SPT2 (Protein SPT2) in Saccharomyces cerevisiae

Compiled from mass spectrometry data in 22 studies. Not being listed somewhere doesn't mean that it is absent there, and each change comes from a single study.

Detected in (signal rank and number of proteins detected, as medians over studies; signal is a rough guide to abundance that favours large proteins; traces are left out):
  cultured cells — rank 1900 of 4000 (15 studies, middle half 1400 to 2500)

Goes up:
  tunicamycin (4 h) vs untreated, in wild-type Saccharomyces cerevisiae cells grown in SCD medium: quantified only in WT tunicamycin 4 h (n=4)
  prior heat shock vs no heat shock, 20 h glucose starvation, in haploid Saccharomyces cerevisiae cells grown in SCD medium: 1.5× (n=4)

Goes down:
  nitrogen limitation (C/N 50) vs carbon limitation, in Saccharomyces cerevisiae chemostat cultures at dilution rate 0.2 per hour: 1.5× (n=2)
  UPF3 deletion vs wild type, in Saccharomyces cerevisiae cells: 2.6× (n=4)
  desiccated and rehydrated soluble fraction vs total lysate, in clarified lysate of Saccharomyces cerevisiae BY4742 cells from log-phase culture: 1.6× (n=3)

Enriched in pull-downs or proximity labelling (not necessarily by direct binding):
  eGFP-Atg8 pull-down (wild-type Ede1) vs untagged control, in anti-GFP pull-downs from rapamycin-treated Saccharomyces cerevisiae cells: 2.7× (n=4)
  eGFP-Atg8 pull-down vs untagged control, in anti-GFP pull-downs from rapamycin-treated Saccharomyces cerevisiae cells: 5.8× (n=4)

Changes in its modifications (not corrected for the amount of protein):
  S126 phosphorylation (P06843): starvation vs exponential growth, in Saccharomyces cerevisiae BY4741 cells: 4.6× higher (n=2)
  S173 phosphorylation (P06843): rapamycin for 1 h vs untreated, in npr1 deletion cells, in Saccharomyces cerevisiae cells grown in synthetic dextrose complete medium: 1.5× higher (n=3)
  S173 phosphorylation (P06843): nocodazole mitotic arrest (90 min) vs early S-phase (30 min) after release from G1, in W303 Saccharomyces cerevisiae cells synchronized in G1 with alpha factor and released: 1.5× lower (n=3)
  S173 phosphorylation (P06843): nitrogen starvation vs exponential growth, wild type, in Saccharomyces cerevisiae wild-type cells grown in synthetic dextrose complete medium: 1.7× higher (n=6)
  S173 phosphorylation (P06843): starvation vs exponential growth, in Saccharomyces cerevisiae BY4741 cells: 2.6× higher (n=2)
  S193 phosphorylation (P06843): rim15 deletion vs wild type, both treated with rapamycin for 1 h, in Saccharomyces cerevisiae cells grown in synthetic dextrose complete medium: 3.7× lower (n=3)
  S193 phosphorylation (P06843): rapamycin for 1 h vs untreated, in npr1 deletion cells, in Saccharomyces cerevisiae cells grown in synthetic dextrose complete medium: 1.6× higher (n=3)
  S193 phosphorylation (P06843): starvation vs exponential growth, in Saccharomyces cerevisiae BY4741 cells: quantified only in Exponential (n=2)